Rattus norvegicus Xab2 – Pre-mRNA-splicing factor SYF1

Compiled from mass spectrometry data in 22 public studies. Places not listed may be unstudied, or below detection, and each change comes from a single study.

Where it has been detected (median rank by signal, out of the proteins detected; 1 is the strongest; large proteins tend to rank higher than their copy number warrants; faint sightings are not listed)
INS-1E cells | rank 800 of 10000 (1 study)
INS-1 832/13 cells | rank 740 of 3200 (1 study)
heart primordium | rank 1400 of 7200 (1 study)
INS-1 cells | rank 1400 of 5000 (1 study)
primitive heart tube | rank 1700 of 7100 (1 study)
thymus | rank 1500 of 3800 (1 study)
NR8383 cells | rank 2100 of 6000 (1 study)
R28 cells | rank 2000 of 4200 (1 study)
neurointermediate lobe of pituitary | rank 3100 of 7400 (2 studies, 2700 to 3400)
heart | rank 2900 of 6700 (1 study)
RCS cells | rank 2200 of 3400 (1 study)
astrocytes | rank 2300 of 3700 (1 study)
oligodendrocyte precursor cells | rank 2200 of 3400 (1 study)
atrial cardiomyocytes | rank 2800 of 4400 (1 study)
spermatocytes | rank 2800 of 4300 (1 study)
spermatids | rank 2800 of 4200 (1 study)
kidney tubules | rank 3400 of 5900 (1 study)
cortical neurons | rank 3100 of 4700 (1 study)
liver | rank 3600 of 5900 (2 studies, 3200 to 4100)
cultured neuronal cells | rank 4100 of 6300 (1 study)
bone marrow mesenchymal stromal cells | rank 4500 of 7300 (1 study)
glomerulus | rank 4200 of 6200 (1 study)

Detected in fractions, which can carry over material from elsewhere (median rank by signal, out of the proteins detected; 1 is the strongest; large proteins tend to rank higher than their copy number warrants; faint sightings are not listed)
INS-1E cells, nucleus | rank 330 of 9300 (1 study)
INS-1E cells, membranes | rank 490 of 9300 (1 study)
L6 myoblasts, membranes | rank 1400 of 6200 (1 study)

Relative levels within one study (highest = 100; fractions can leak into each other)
fractions of INS-1E cells: nucleus 100, membranes 36, whole 21, cytoplasm 4

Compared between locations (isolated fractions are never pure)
Rattus norvegicus INS-1E cells | cytoplasm vs total lysate | 7.8-fold lower (n=3)
Rattus norvegicus INS-1E cells | nucleus vs total lysate | 4.3-fold higher (n=3)